Chaetomium thermophilum CTHT_0035730, Vacuolar protein sorting-associated protein 35

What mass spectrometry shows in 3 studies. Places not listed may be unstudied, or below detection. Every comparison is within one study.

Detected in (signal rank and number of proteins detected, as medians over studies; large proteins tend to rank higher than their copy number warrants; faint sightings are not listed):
• mycelium	#970 of 3700 (1 study)
• cultured cells	#1900 of 5000 (1 study)

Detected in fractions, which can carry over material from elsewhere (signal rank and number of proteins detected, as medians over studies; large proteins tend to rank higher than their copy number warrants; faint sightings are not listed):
• cultured cells, high-molecular-weight SEC fractions	#610 of 3000 (1 study)